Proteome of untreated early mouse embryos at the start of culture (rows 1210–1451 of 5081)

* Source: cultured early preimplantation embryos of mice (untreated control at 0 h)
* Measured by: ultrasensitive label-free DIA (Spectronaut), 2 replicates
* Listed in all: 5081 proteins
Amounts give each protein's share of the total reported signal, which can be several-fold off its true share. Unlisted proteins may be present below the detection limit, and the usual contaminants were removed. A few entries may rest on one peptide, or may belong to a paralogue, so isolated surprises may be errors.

* Spats2 [Q8K1N4]; 88 ppm
* Mapk9 [Q9WTU6]; 88 ppm
* H1-3 [P43277]; 88 ppm
* Higd1a [Q9JLR9]; 88 ppm
* Tbc1d10a [P58802]; 88 ppm
* Usp28 [Q5I043]; 88 ppm
* Ptgis [O35074]; 87 ppm
* Rps10 [P63325]; 87 ppm
* Micu2 [Q8CD10]; 87 ppm
* Kdm1b [Q8CIG3]; 87 ppm
* Hras [Q61411]; 87 ppm
* Topbp1 [Q6ZQF0]; 87 ppm
* Dhodh [O35435]; 86 ppm
* Scamp5 [Q9JKD3]; 86 ppm
* Hnrnpul2 [Q00PI9]; 86 ppm
* Eif2b1 [Q99LC8]; 86 ppm
* Atp5f1d [Q9D3D9]; 86 ppm
* Nedd8 [P29595]; 86 ppm
* Ndufa12 [Q7TMF3]; 86 ppm
* Camsap3 [Q80VC9]; 86 ppm
* Erlin2 [Q8BFZ9]; 86 ppm
* Impdh1 [P50096]; 86 ppm
* Srsf1 [Q6PDM2]; 86 ppm
* Pfdn5 [Q9WU28]; 86 ppm
* Snx11 [Q91WL6]; 86 ppm
* Relch [Q148V7]; 85 ppm
* Ngly1 [Q9JI78]; 85 ppm
* Lsm2 [O35900]; 85 ppm
* Tacc2 [Q9JJG0]; 85 ppm
* Chm [Q9QXG2]; 85 ppm
* Atp1b3 [P97370]; 85 ppm
* Uchl5 [Q9WUP7]; 85 ppm
* Mtus1 [Q5HZI1]; 85 ppm
* Sf3b3 [Q921M3]; 85 ppm
* Cdc42 [P60766]; 84 ppm
* Rps15 [P62843]; 84 ppm
* Zfpl1 [Q9DB43]; 84 ppm
* Prxl2a [Q9CYH2]; 84 ppm
* Cab39l [Q9DB16]; 84 ppm
* Zng1 [Q8VEH6]; 84 ppm, seen in 1 of 2
* Prkaa1 [Q5EG47]; 84 ppm
* Sorbs1 [Q62417]; 84 ppm
* Pcnp [Q6P8I4]; 84 ppm
* Art2b [O35975]; 84 ppm
* Ctbp2 [P56546]; 83 ppm
* Fkbp8 [O35465]; 83 ppm
* Timm10 [P62073]; 83 ppm
* Spag5 [Q7TME2]; 83 ppm
* Acaa1a [Q921H8]; 83 ppm
* Kif1a [P33173]; 83 ppm
* Strip1 [Q8C079]; 83 ppm
* Dcun1d5 [Q9CXV9]; 83 ppm
* Clptm1 [Q8VBZ3]; 83 ppm
* Eftud2 [O08810]; 83 ppm
* Acyp1 [P56376]; 83 ppm
* Ndufa2 [Q9CQ75]; 83 ppm
* Aars2 [Q14CH7]; 82 ppm
* Zc3h12c [Q5DTV4]; 82 ppm
* Arl2 [Q9D0J4]; 82 ppm
* Atic [Q9CWJ9]; 82 ppm
* Serinc5 [Q8BHJ6]; 82 ppm
* Psmd7 [P26516]; 81 ppm
* Ndfip2 [Q91ZP6]; 81 ppm
* Ppid [Q9CR16]; 81 ppm
* Ist1 [Q9CX00]; 81 ppm
* Bcap29 [Q61334]; 81 ppm
* Cfap107 [Q4KKZ1]; 81 ppm
* Chchd6 [Q91VN4]; 81 ppm
* Zc3h6 [Q8BYK8]; 81 ppm
* Ppp6r1 [Q7TSI3]; 81 ppm
* Sfpq [Q8VIJ6]; 81 ppm
* Amdhd2 [Q8JZV7]; 80 ppm
* Napa [Q9DB05]; 80 ppm
* Mtor [Q9JLN9]; 80 ppm
* Npc1 [O35604]; 80 ppm
* Psmg1 [Q9JK23]; 80 ppm
* Atad3a [Q925I1]; 80 ppm
* Ostf1 [Q62422]; 80 ppm
* Pa2g4 [P50580]; 80 ppm
* Plin3 [Q9DBG5]; 80 ppm
* Ndufv2 [Q9D6J6]; 80 ppm
* Pafah1b2 [Q61206]; 80 ppm
* Cers6 [Q8C172]; 79 ppm
* Eif2ak4 [Q9QZ05]; 79 ppm
* Stat3 [P42227]; 79 ppm
* Psme3 [P61290]; 79 ppm
* Arhgef7 [Q9ES28]; 79 ppm
* Gnpda1 [O88958]; 79 ppm
* Psmb5 [O55234]; 79 ppm
* Rab8a [P55258]; 79 ppm
* Nudcd1 [Q6PIP5]; 78 ppm
* Nup107 [Q8BH74]; 78 ppm
* Acbd3 [Q8BMP6]; 78 ppm
* Ankfy1 [Q810B6]; 78 ppm
* Taldo1 [Q93092]; 78 ppm
* Prpf6 [Q91YR7]; 78 ppm
* Rps21 [Q9CQR2]; 78 ppm
* Adh1 [P00329]; 78 ppm
* Scfd2 [Q8BTY8]; 78 ppm
* Twf1 [Q91YR1]; 78 ppm
* Metap2 [O08663]; 78 ppm
* Nceh1 [Q8BLF1]; 77 ppm
* Vti1b [O88384]; 77 ppm
* Brox [Q8K2Q7]; 77 ppm
* Snrnp200 [Q6P4T2]; 77 ppm
* Lrrc40 [Q9CRC8]; 77 ppm
* Dbi [P31786]; 77 ppm
* Spr [Q64105]; 77 ppm
* Ndufs7 [Q9DC70]; 77 ppm
* Msh6 [P54276]; 77 ppm
* Cast [P51125]; 77 ppm
* H1.8 [Q8VIK3]; 76 ppm
* Lrrc57 [Q9D1G5]; 76 ppm
* Dctn2 [Q99KJ8]; 76 ppm
* Rmdn1 [Q9DCV4]; 76 ppm
* Sec22a [Q8BH47]; 76 ppm
* Tmco1 [Q921L3]; 76 ppm
* Atox1 [O08997]; 76 ppm
* Srsf2 [Q62093]; 76 ppm
* Ctnnb1 [Q02248]; 76 ppm
* Rab27a [Q9ERI2]; 76 ppm
* Amacr [O09174]; 76 ppm
* Suclg1 [Q9WUM5]; 75 ppm
* Os9 [Q8K2C7]; 75 ppm
* Golga5 [Q9QYE6]; 75 ppm
* Lman1 [Q9D0F3]; 75 ppm
* Man2c1 [Q91W89]; 75 ppm
* Sar1a [P36536]; 75 ppm
* Tfrc [Q62351]; 75 ppm
* Eif2s2 [Q99L45]; 75 ppm
* Acad9 [Q8JZN5]; 75 ppm
* Cox17 [P56394]; 74 ppm
* Ube2h [P62257]; 74 ppm
* Zcchc8 [Q9CYA6]; 74 ppm
* Arhgef16 [Q3U5C8]; 74 ppm
* Btg4 [O70552]; 74 ppm
* Cttn [Q60598]; 74 ppm
* Cnot2 [Q8C5L3]; 74 ppm
* Rpl23 [P62830]; 73 ppm
* Tti1 [Q91V83]; 73 ppm
* Ugp2 [Q91ZJ5]; 73 ppm
* C1qbp [O35658]; 73 ppm
* Gsto1 [O09131]; 73 ppm
* Mtarc2 [Q922Q1]; 73 ppm
* Snx9 [Q91VH2]; 73 ppm
* Dhx9 [O70133]; 73 ppm
* Uqcr10 [Q8R1I1]; 73 ppm
* Prmt7 [Q922X9]; 73 ppm
* Prkar1a [Q9DBC7]; 73 ppm
* Ube2v2 [Q9D2M8]; 73 ppm
* Hdac6 [Q9Z2V5]; 73 ppm
* Akr1b8 [P45377]; 73 ppm
* Eif3g [Q9Z1D1]; 73 ppm
* Smc1a [Q9CU62]; 72 ppm
* Surf6 [P70279]; 72 ppm
* Adgrg1 [Q8K209]; 72 ppm
* Clpb [Q60649]; 72 ppm
* Gnb2 [P62880]; 72 ppm
* Eps15l1 [Q60902]; 72 ppm
* Hsd17b12 [O70503]; 72 ppm
* Ipo7 [Q9EPL8]; 71 ppm
* Bsg [P18572]; 71 ppm
* Wasl [Q91YD9]; 71 ppm
* Coa3 [Q9D2R6]; 71 ppm
* Birc6 [O88738]; 71 ppm
* Fam177a1 [Q8BR63]; 71 ppm
* Usp47 [Q8BY87]; 71 ppm
* Btbd10 [Q80X66]; 71 ppm
* Ahcyl2 [Q68FL4]; 71 ppm
* Jpt1 [P97825]; 70 ppm
* Ero1b [Q8R2E9]; 70 ppm
* Ndufa10 [Q99LC3]; 70 ppm
* Larp4 [Q8BWW4]; 70 ppm
* Rap1a [P62835]; 70 ppm
* Itpr1 [P11881]; 70 ppm
* Atp5mj [P56379]; 70 ppm
* Sirt5 [Q8K2C6]; 70 ppm
* Nt5c3b [Q3UFY7]; 70 ppm
* Pex13 [Q9D0K1]; 70 ppm
* Necap1 [Q9CR95]; 70 ppm
* Ubl7 [Q91W67]; 70 ppm
* Cstf2 [Q8BIQ5]; 70 ppm
* Smarca4 [Q3TKT4]; 70 ppm
* Aimp1 [P31230]; 69 ppm
* Rac3 [P60764]; 69 ppm
* Bod1l [E9Q6J5]; 69 ppm
* Acot13 [Q9CQR4]; 69 ppm
* Pitpnb [P53811]; 69 ppm
* Nploc4 [P60670]; 69 ppm
* Ube3a [O08759]; 69 ppm
* Snx18 [Q91ZR2]; 69 ppm
* Ubl5 [Q9EPV8]; 68 ppm
* Fis1 [Q9CQ92]; 68 ppm
* Cndp2 [Q9D1A2]; 68 ppm
* Atp5mk [Q78IK2]; 68 ppm
* Ppm1b [P36993]; 68 ppm
* Tulp3 [O88413]; 68 ppm
* Sh3kbp1 [Q8R550]; 68 ppm
* Cdc34 [Q8CFI2]; 68 ppm
* Mark2 [Q05512]; 67 ppm
* Pnpo [Q91XF0]; 67 ppm
* Tcl1a [P56280]; 67 ppm
* Mcm6 [P97311]; 67 ppm
* Ndufb6 [Q3UIU2]; 67 ppm
* Htra2 [Q9JIY5]; 67 ppm
* Nras [P08556]; 67 ppm
* Mthfd2 [P18155]; 67 ppm
* Csrp1 [P97315]; 67 ppm
* Arhgap21 [Q6DFV3]; 67 ppm
* Smap1 [Q91VZ6]; 67 ppm
* Myof [Q69ZN7]; 67 ppm
* Apoe [P08226]; 66 ppm
* Ddx4 [Q61496]; 66 ppm
* Aldh16a1 [Q571I9]; 66 ppm
* Lig4 [Q8BTF7]; 66 ppm
* Tm7sf3 [Q9CRG1]; 66 ppm
* Golm1 [Q91XA2]; 66 ppm
* Mat1a [Q91X83]; 66 ppm
* Coro7 [Q9D2V7]; 66 ppm
* Orc6 [Q9WUJ8]; 66 ppm
* Aldh5a1 [Q8BWF0]; 66 ppm
* Hsd17b7 [O88736]; 66 ppm
* Gfpt1 [P47856]; 66 ppm
* Rnf170 [Q8CBG9]; 66 ppm
* Hip1r [Q9JKY5]; 66 ppm
* Rnf141 [Q99MB7]; 66 ppm
* Cd2ap [Q9JLQ0]; 66 ppm
* Psap [Q61207]; 66 ppm
* Hpcal1 [P62748]; 66 ppm
* Vcpip1 [Q8CDG3]; 66 ppm
* Cmpk2 [Q3U5Q7]; 66 ppm
* Gphn [Q8BUV3]; 66 ppm
* Rnps1 [Q99M28]; 66 ppm
* Cul2 [Q9D4H8]; 66 ppm
* Slc35b2 [Q91ZN5]; 65 ppm
* Vdac1 [Q60932]; 65 ppm
* Cyfip1 [Q7TMB8]; 65 ppm
* Actn3 [O88990]; 65 ppm
* Mindy3 [Q9CV28]; 65 ppm
* Eif3l [Q8QZY1]; 65 ppm
* Dctpp1 [Q9QY93]; 65 ppm
* Tamm41 [Q3TUH1]; 65 ppm